== PA5519, HotDog ACOT-type domain-containing protein, Pseudomonas aeruginosa ==

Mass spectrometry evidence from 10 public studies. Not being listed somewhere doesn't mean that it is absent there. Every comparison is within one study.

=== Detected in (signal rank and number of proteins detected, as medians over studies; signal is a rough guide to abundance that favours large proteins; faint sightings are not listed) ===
- cultured cells (Pseudomonas aeruginosa with Pseudomonas phage phiKZ)  #810 of 3000 (2 studies, 610 to 1000)
- cultured cells (Pseudomonas aeruginosa with Pseudomonas phage WCHPA-P1)  #980 of 3400 (1 study)
- cultured cells  #1500 of 3100 (8 studies, middle half 1300 to 2400)
- intracellular in epithelial cells (Pseudomonas aeruginosa with Homo sapiens)  #2900 of 4200 (1 study)

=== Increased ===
- Pseudomonas aeruginosa cultured in LB medium to early stationary phase; oxaborole-resistant mutant 11 vs wild type: 1.7-fold (n=4)

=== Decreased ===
- Pseudomonas aeruginosa clinical isolate LESB58 grown in cation-adjusted Mueller-Hinton broth; hydrogen peroxide (2 h) vs untreated 2 h control: 2.6-fold (n=4)
- Pseudomonas aeruginosa clinical isolate LESB58 grown in cation-adjusted Mueller-Hinton broth; carbenicillin (4 h) vs untreated 4 h control: 3-fold (n=4)